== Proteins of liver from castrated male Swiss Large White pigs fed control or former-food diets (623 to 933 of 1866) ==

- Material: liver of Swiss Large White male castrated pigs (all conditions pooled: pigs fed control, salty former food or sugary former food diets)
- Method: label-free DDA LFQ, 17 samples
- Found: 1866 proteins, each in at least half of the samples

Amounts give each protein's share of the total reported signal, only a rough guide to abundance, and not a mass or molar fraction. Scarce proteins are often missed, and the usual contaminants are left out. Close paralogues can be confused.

- ACTR3 Actin related protein 3; 150 ppm
- A0A287AJS8 Ig-like domain-containing protein; 150 ppm
- MSRA peptide-methionine (S)-S-oxide reductase; 150 ppm
- F1SAK7 ATP synthase subunit; 150 ppm
- RETSAT All-trans-retinol 13,14-reductase; 150 ppm
- CYC1 Cytochrome c1; 150 ppm
- HNRNPL Heterogeneous nuclear ribonucleoprotein L; 150 ppm
- AP2A1 AP-2 complex subunit alpha; 150 ppm
- PPP2R1A Serine/threonine-protein phosphatase 2A 65 kDa regulatory subunit A alpha isoform; 150 ppm
- ARF1 ADP ribosylation factor 1; 140 ppm
- LMAN2 Lectin, mannose binding 2; 140 ppm
- COL6A2 Collagen type VI alpha 2 chain; 140 ppm
- ABCD3 ATP binding cassette subfamily D member 3; 140 ppm
- VAPB Vesicle-associated membrane protein-associated protein B; 140 ppm
- CFH Sushi domain-containing protein; 140 ppm
- PSMA7 Proteasome subunit alpha type; 140 ppm
- EPPK1 Epiplakin; 140 ppm
- RAC1 Rac family small GTPase 1; 140 ppm
- CTNNB1 Catenin beta 1; 140 ppm
- SUOX sulfite oxidase; 140 ppm
- EEF1B Elongation factor 1-beta; 130 ppm
- NIT1 Deaminated glutathione amidase isoform X2; 130 ppm
- PRODH2 Proline dehydrogenase; 130 ppm
- ASGR2 Asialoglycoprotein receptor 2; 130 ppm
- CSRP1 Cysteine and glycine rich protein 1; 130 ppm
- SLC25A15 Solute carrier family 25 member 15; 130 ppm
- PSMA1 Proteasome subunit alpha type; 130 ppm
- COPG1 Coatomer subunit gamma; 130 ppm
- COPB1 Coatomer subunit beta; 130 ppm
- RPL31 Large ribosomal subunit protein eL31; 130 ppm
- SPAG8 Sperm associated antigen 8; 130 ppm
- BCAP31 B-cell receptor-associated protein; 130 ppm
- RAB1A Ras-related protein Rab-1A; 130 ppm
- CAPZB F-actin-capping protein subunit beta; 130 ppm
- RPL9 60S ribosomal protein L9; 130 ppm
- YWHAB Tyrosine 3-monooxygenase/tryptophan 5-monooxygenase activation protein beta; 130 ppm
- CNPY2 Canopy FGF signaling regulator 2; 130 ppm
- RPL21 Large ribosomal subunit protein eL21; 130 ppm
- LOC100511343 Platelet glycoprotein 4; 130 ppm
- GALK1 Galactokinase; 130 ppm
- HACL1 2-hydroxyacyl-CoA lyase 1; 120 ppm
- CISD1 Iron-binding zinc finger CDGSH type domain-containing protein; 120 ppm
- COL14A1 Collagen type XIV alpha 1 chain; 120 ppm
- TPM4 Tropomyosin alpha-4 chain; 120 ppm
- MAOA Amine oxidase [flavin-containing] A; 120 ppm
- CA1 Carbonic anhydrase; 120 ppm
- RPL11 Large ribosomal subunit protein uL5; 120 ppm
- RPL36 60S ribosomal protein L36; 120 ppm
- SURF4 Surfeit locus protein 4; 120 ppm
- VKORC1 vitamin-K-epoxide reductase (warfarin-sensitive); 120 ppm
- LOC100157017 Glyoxylate reductase/hydroxypyruvate reductase; 120 ppm
- LMNB1 Lamin B1; 120 ppm
- GUSB Beta-glucuronidase; 120 ppm
- AMT Aminomethyltransferase; 120 ppm
- DNPEP Aspartyl aminopeptidase; 120 ppm
- PSMA6 Proteasome subunit alpha type; 120 ppm
- FKBP4 peptidylprolyl isomerase; 120 ppm
- SEC31A SEC31 homolog A, COPII coat complex component; 120 ppm
- A0A8W4FIL7 Ribosomal protein L19; 120 ppm
- LOC100624333 Acyltransferase; 120 ppm
- RAP1B small monomeric GTPase; 120 ppm
- MT2A Metallothionein-2A; 120 ppm, detected in 16 of 17
- FKBP11 peptidylprolyl isomerase; 120 ppm
- OGDH oxoglutarate dehydrogenase (succinyl-transferring); 120 ppm
- CYCS Cytochrome c; 120 ppm
- RBBP9 Putative hydrolase RBBP9; 110 ppm
- LOC100513779 Major facilitator superfamily (MFS) profile domain-containing protein; 110 ppm
- TMED9 Transmembrane emp24 domain-containing protein 9; 110 ppm
- GFPT1 glutamine--fructose-6-phosphate transaminase (isomerizing); 110 ppm
- NCL Nucleolin; 110 ppm
- MSN Moesin; 110 ppm
- LRRC59 Leucine rich repeat containing 59; 110 ppm
- DDX39B Spliceosome RNA helicase DDX39B; 110 ppm
- CAPZA1 F-actin-capping protein subunit alpha-1; 110 ppm
- MYL12A Myosin light chain 12A; 110 ppm
- DBT Dihydrolipoamide acetyltransferase component of pyruvate dehydrogenase complex; 110 ppm
- DLST Dihydrolipoyllysine-residue succinyltransferase component of 2-oxoglutarate dehydrogenase complex, mitochondrial; 110 ppm
- ARHGAP1 Rho GTPase activating protein 1; 110 ppm
- RPS25 40S ribosomal protein S25; 110 ppm
- SLC25A20 Mitochondrial carnitine/acylcarnitine carrier protein; 110 ppm
- COX5A Cytochrome c oxidase subunit 5A, mitochondrial; 110 ppm
- NAXE NAD(P)H-hydrate epimerase; 110 ppm
- STIP1 Stress induced phosphoprotein 1; 110 ppm
- SHPK Sedoheptulokinase; 110 ppm
- ITIH2 Inter-alpha-trypsin inhibitor heavy chain 2; 110 ppm
- PRELP Prolargin; 110 ppm
- RTN4 Reticulon; 110 ppm
- BCKDHA 2-oxoisovalerate dehydrogenase subunit alpha; 110 ppm
- CYP7B1 Cytochrome P450 family 7 subfamily B member 1; 110 ppm
- RPS21 Small ribosomal subunit protein eS21; 110 ppm
- SLC25A22 Solute carrier family 25 member 22; 110 ppm
- H3C1 Histone H2A/H2B/H3 domain-containing protein; 110 ppm
- AP2B1 AP complex subunit beta; 110 ppm
- LGMN Legumain; 110 ppm
- TPM1 Tropomyosin 1; 110 ppm
- XPNPEP1 X-prolyl aminopeptidase (Aminopeptidase P) 1, soluble; 110 ppm
- LUM Lumican; 110 ppm
- AS3MT Arsenite methyltransferase; 110 ppm
- RPL26 Ribosomal protein L26; 110 ppm
- SERPINA1 Alpha-1-antitrypsin; 110 ppm
- PCYOX1 Prenylcysteine oxidase 1; 110 ppm
- RPL28 60S ribosomal protein L28; 110 ppm
- ACTR2 Actin related protein 2; 100 ppm
- CLYBL Citramalyl-CoA lyase; 100 ppm
- PON2 Paraoxonase; 100 ppm
- RPS15A 40S ribosomal protein S15a; 100 ppm
- CYP51A1 Lanosterol 14-alpha demethylase; 100 ppm
- EHD3 EH domain containing 3; 100 ppm
- ITGB1 Integrin beta-1; 100 ppm
- LASP1 LIM and SH3 domain protein 1; 100 ppm
- PHYHD1 Carboxy-terminal domain RNA polymerase II polypeptide A small phosphatase 1 isoform X1; 100 ppm
- HPGD 15-hydroxyprostaglandin dehydrogenase; 100 ppm
- C9H11orf54 Chromosome 9 C11orf54 homolog; 100 ppm, detected in 16 of 17
- TAGLN Transgelin; 100 ppm
- SEC22B SEC22 homolog B, vesicle trafficking protein; 100 ppm
- HDGF Heparin binding growth factor; 100 ppm
- BCKDHB Branched chain keto acid dehydrogenase E1 subunit beta; 100 ppm
- DPP3 Dipeptidyl peptidase 3; 100 ppm
- DHRS7B Dehydrogenase/reductase 7B; 100 ppm
- DHRS1 Dehydrogenase/reductase 1; 100 ppm
- SORBS2 Sorbin and SH3 domain containing 2; 99 ppm
- USO1 USO1 vesicle transport factor; 99 ppm
- HNRNPD Heterogeneous nuclear ribonucleoprotein D0 isoform c; 99 ppm
- TTLL12 Tubulin tyrosine ligase like 12; 99 ppm
- RPS15 Small ribosomal subunit protein uS19; 98 ppm
- BGN Biglycan; 98 ppm
- STAT3 Signal transducer and activator of transcription 3; 98 ppm
- RTCB RNA-splicing ligase RtcB homolog; 98 ppm
- F2 Prothrombin; 98 ppm
- VWA8 von Willebrand factor A domain containing 8; 97 ppm
- MATR3 Matrin 3; 97 ppm
- SLC2A2 Solute carrier family 2, facilitated glucose transporter member 2; 97 ppm
- TXNRD1 thioredoxin-disulfide reductase; 97 ppm
- ITIH4 Inter-alpha-trypsin inhibitor heavy chain H4; 96 ppm
- ATP5F1D ATP synthase F1 subunit delta; 96 ppm
- CTNND1 Catenin delta 1; 96 ppm
- FMO4 Flavin-containing monooxygenase; 95 ppm
- PSME2 Proteasome activator complex subunit 2; 95 ppm
- SSR4 Translocon-associated protein subunit delta; 95 ppm
- DSP Desmoplakin; 95 ppm
- COASY Bifunctional coenzyme A synthase; 95 ppm
- CYP4V2 Cytochrome P450 family 4 subfamily V member 2; 94 ppm
- MANF Mesencephalic astrocyte derived neurotrophic factor; 94 ppm
- GNB1 G protein subunit beta 1; 94 ppm
- GCK Phosphotransferase; 93 ppm
- CDC42 Cell division control protein 42 homolog; 92 ppm
- MOGS Mannosyl-oligosaccharide glucosidase; 92 ppm
- CYB5R1 cytochrome-b5 reductase; 92 ppm
- FKBP2 peptidylprolyl isomerase; 92 ppm
- ANXA1 Annexin A1; 92 ppm
- THNSL1 Threonine synthase-like 1; 91 ppm
- RPL17 60S ribosomal protein L17; 90 ppm
- UQCRFS1 Ubiquinol-cytochrome c reductase, Rieske iron-sulfur polypeptide 1; 90 ppm
- ORM1 Alpha-1-acid glycoprotein; 90 ppm
- CAND1 Cullin associated and neddylation dissociated 1; 90 ppm
- MACROD1 Mono-ADP ribosylhydrolase 1; 90 ppm
- RPS28 Small ribosomal subunit protein eS28; 90 ppm
- DPYSL2 Dihydropyrimidinase like 2; 89 ppm
- FDX1 Adrenodoxin, mitochondrial; 88 ppm
- LPGAT1 Lysophosphatidylglycerol acyltransferase 1; 88 ppm
- RPL38 60S ribosomal protein L38; 88 ppm
- LCP1 Lymphocyte cytosolic protein 1; 88 ppm
- PPIF Peptidyl-prolyl cis-trans isomerase; 88 ppm
- SEPTIN7 Septin; 87 ppm
- SNX2 Sorting nexin-2; 87 ppm
- CSTB Cystatin-B; 87 ppm
- PSMB1 Proteasome subunit beta; 87 ppm
- CALU Calumenin; 87 ppm
- SEC13 SEC13 homolog, nuclear pore and COPII coat complex component; 86 ppm
- PDLIM5 PDZ and LIM domain 5; 86 ppm
- ANXA4 Annexin A4; 85 ppm
- ANXA7 Annexin; 85 ppm
- TTLL3 Actin-related protein 2/3 complex subunit 4; 85 ppm
- DPP4 Dipeptidyl peptidase 4; 85 ppm
- H2AX Histone H2A; 85 ppm
- IMMT MICOS complex subunit MIC60; 85 ppm
- NME3 Nucleoside diphosphate kinase; 84 ppm
- RAB6A RAB6A, member RAS onco family; 84 ppm
- COX5B Cytochrome c oxidase subunit 5B, mitochondrial; 83 ppm
- GULO L-gulonolactone oxidase; 83 ppm
- NHERF1 Na(+)/H(+) exchange regulatory cofactor NHE-RF; 83 ppm
- TOMM70 Mitochondrial import receptor subunit TOM70; 83 ppm
- DDB1 DNA damage-binding protein 1; 83 ppm
- GNMT Glycine N-methyltransferase; 83 ppm
- RPS10 Ribosomal protein S10; 82 ppm
- CRYAB Alpha-crystallin B chain; 82 ppm
- PTER Phosphotriesterase-related protein; 82 ppm
- ARSD Arylsulfatase D; 82 ppm
- RPL35 Large ribosomal subunit protein uL29; 82 ppm
- AKR1C3 Aldo-keto reductase family 1 member C3 isoform 2; 82 ppm
- PCMT1 Protein-L-isoaspartate(D-aspartate) O-methyltransferase; 81 ppm
- ACSL5 Long-chain-fatty-acid--CoA ligase; 81 ppm
- HNRNPAB Heterogeneous nuclear ribonucleoprotein A/B isoform b; 81 ppm
- WDR1 WD repeat domain 1; 81 ppm
- TM7SF2 Delta(14)-sterol reductase isoform 1; 80 ppm
- PDLIM1 PDZ and LIM domain 1; 80 ppm
- MT1D Metallothionein; 80 ppm, detected in 16 of 17
- PSMA3 Proteasome subunit alpha type; 79 ppm
- ISOC2 Isochorismatase domain containing 2; 79 ppm
- A0A5G2QJS5 Acidic leucine-rich nuclear phosphoprotein 32 family member; 79 ppm
- SRSF3 Serine and arginine rich splicing factor 3; 79 ppm
- TUBA4A Tubulin alpha chain; 79 ppm
- PSMA2 Proteasome subunit alpha type; 79 ppm
- DDC Aromatic-L-amino-acid decarboxylase; 78 ppm
- GGCT gamma-glutamylcyclotransferase; 78 ppm
- SYNCRIP Synaptotagmin binding cytoplasmic RNA interacting protein; 78 ppm
- MTDH Metadherin; 78 ppm
- A1CF APOBEC1 complementation factor; 78 ppm
- INHCA Inhibitor of carbonic anhydrase; 77 ppm
- G6PC1 Glucose-6-phosphatase; 77 ppm
- PAPSS2 3-phosphoadenosine 5-phosphosulfate synthase 2; 77 ppm
- FOLR2 Folate binding protein; 77 ppm
- STARD10 StAR related lipid transfer domain containing 10; 77 ppm
- METTL7A Methyltransferase like 7A; 77 ppm
- PSMC2 Proteasome 26S subunit, ATPase 2; 77 ppm
- SEC61A1 SEC61 translocon subunit alpha 1; 77 ppm
- CSAD Cysteine sulfinic acid decarboxylase; 76 ppm
- DYNC1H1 Dynein cytoplasmic 1 heavy chain 1; 76 ppm
- MYH11 Myosin heavy chain 11; 76 ppm
- STT3A dolichyl-diphosphooligosaccharide--protein glycotransferase; 76 ppm
- ACAD9 Acyl-CoA dehydrogenase family member 9; 76 ppm
- KTN1 Kinectin 1; 76 ppm
- ACSF3 Acyl-CoA synthetase family member 3; 76 ppm
- HSD17B7 3beta-hydroxysteroid 3-dehydrogenase; 76 ppm
- SARS1 serine--tRNA ligase; 75 ppm
- BLMH Bleomycin hydrolase; 75 ppm
- DDX17 RNA helicase; 75 ppm
- PEPD Peptidase D; 75 ppm
- COPB2 Coatomer subunit beta; 75 ppm
- SERPINH1 Serpin H1; 75 ppm
- MYLK Myosin light chain kinase, smooth muscle; 75 ppm
- A0A8W4FJA1 Ig-like domain-containing protein; 75 ppm, detected in 16 of 17
- ARF6 ADP-ribosylation factor 6; 75 ppm
- RAB1B Ras-related protein Rab-1B; 75 ppm
- DDX1 ATP-dependent RNA helicase; 74 ppm
- PSMA5 Proteasome subunit alpha type; 74 ppm
- LTA4H Leukotriene A(4) hydrolase; 74 ppm
- ATP2A2 Sarcoplasmic/endoplasmic reticulum calcium ATPase 2; 74 ppm
- ATP1B1 Sodium/potassium-transporting ATPase subunit beta-1; 74 ppm
- HNRNPH1 Heteroous nuclear ribonucleoprotein H1; 73 ppm
- SLC25A11 Mitochondrial 2-oxoglutarate/malate carrier protein; 73 ppm
- FECH Ferrochelatase; 73 ppm
- PSMD2 26S proteasome non-ATPase regulatory subunit 2; 73 ppm
- ILF3 Interleukin enhancer binding factor 3; 72 ppm
- CYB5B Cytochrome b5 type B; 72 ppm
- RPL32 Large ribosomal subunit protein eL32; 72 ppm
- PSMA4 Proteasome subunit alpha type; 72 ppm
- CARHSP1 Calcium regulated heat stable protein 1; 72 ppm
- SMPDL3B Sphingomyelin phosphodiesterase acid like 3B; 71 ppm
- ATL3 Atlastin GTPase 3; 71 ppm
- NLN Neurolysin, mitochondrial; 71 ppm
- YBX1 Y-box binding protein 1; 70 ppm
- PSMD4 26S proteasome non-ATPase regulatory subunit 4; 70 ppm
- SEPTIN2 Septin-2; 70 ppm
- RAB2A RAB2A, member RAS onco family; 70 ppm
- RPS23 Small ribosomal subunit protein uS12; 70 ppm
- HNRNPA1 Heteroous nuclear ribonucleoprotein A1; 70 ppm
- PFKL ATP-dependent 6-phosphofructokinase; 69 ppm
- ITIH1 Inter-alpha-trypsin inhibitor heavy chain 1; 69 ppm
- GK glycerol kinase; 69 ppm
- GNAI2 G protein subunit alpha i2; 69 ppm
- ACBD5 Acyl-CoA-binding domain-containing protein 5; 69 ppm
- UMPS Uridine 5-monophosphate synthase; 68 ppm
- ATP5MK ATP synthase membrane subunit k; 68 ppm
- ANXA11 Annexin; 67 ppm
- VPS35 Vacuolar protein sorting-associated protein 35; 67 ppm
- RPS29 Small ribosomal subunit protein uS14; 67 ppm
- TFG Trafficking from ER to golgi regulator; 67 ppm
- COX6A1 Cytochrome c oxidase subunit; 67 ppm
- SACM1L SAC1 like phosphatidylinositide phosphatase; 67 ppm
- ETHE1 ETHE1 persulfide dioxygenase; 67 ppm
- A0A287APR1 60S ribosomal protein L18a; 67 ppm
- PSMB6 Proteasome subunit beta; 66 ppm
- LOC100153094 glutathione transferase; 66 ppm, detected in 15 of 17
- REEP6 Receptor expression-enhancing protein; 66 ppm
- DES Desmin; 66 ppm
- YWHAH Tyrosine 3-monooxygenase/tryptophan 5-monooxygenase activation protein eta; 66 ppm
- FDFT1 Squalene synthase; 66 ppm
- BBOX1 gamma-butyrobetaine dioxygenase; 66 ppm
- TXNDC17 Thioredoxin domain-containing protein 17; 66 ppm
- RAB7A RAB7A, member RAS onco family; 65 ppm
- MTAP S-methyl-5-thioadenosine phosphorylase; 65 ppm
- PLA2G12B Phospholipase A2 group XIIB; 65 ppm
- SEPTIN9 Septin 9; 65 ppm
- LOC110256000 Amine oxidase; 64 ppm
- COL18A1 Collagen type XVIII alpha 1 chain; 64 ppm
- GNPNAT1 Glucosamine 6-phosphate N-acetyltransferase; 64 ppm
- PTGR3 Prostaglandin reductase 3; 64 ppm
- NDUFA9 NADH:ubiquinone oxidoreductase subunit A9; 63 ppm
- NSFL1C NSFL1 cofactor p47; 63 ppm
- PCBP2 Poly(rC) binding protein 2; 63 ppm
- SAR1A Small COPII coat GTPase SAR1A; 63 ppm
- USP5 Ubiquitin carboxyl-terminal hydrolase; 63 ppm
- GNB2 G protein subunit beta 2; 63 ppm
- ARCN1 Coatomer subunit delta; 63 ppm
- NAPA NSF attachment protein alpha; 63 ppm
- HNRNPC RRM domain-containing protein; 63 ppm
- CLPX ATP-dependent Clp protease ATP-binding subunit clpX-like, mitochondrial isoform X2; 62 ppm
- MYO1B Myosin IB; 61 ppm
- MACROH2A1 Core histone macro-H2A; 61 ppm
- RAB18 Ras-related protein Rab-18; 61 ppm
- ALCAM Activated leukocyte cell adhesion molecule; 61 ppm
- KYNU Kynureninase; 61 ppm
- F1S6P3 5-hydroxyisourate hydrolase; 61 ppm
- AARS1 Alanine--tRNA ligase; 61 ppm
- PREP Prolyl endopeptidase; 60 ppm
- RPL34 Large ribosomal subunit protein eL34; 60 ppm
- PDHB Pyruvate dehydrogenase E1 component subunit beta; 60 ppm
- PRXL2A Peroxiredoxin like 2A; 60 ppm
- SLCO2B1 Solute carrier organic anion transporter family member; 59 ppm
- A0A8W4FP38 60S ribosomal protein L17; 59 ppm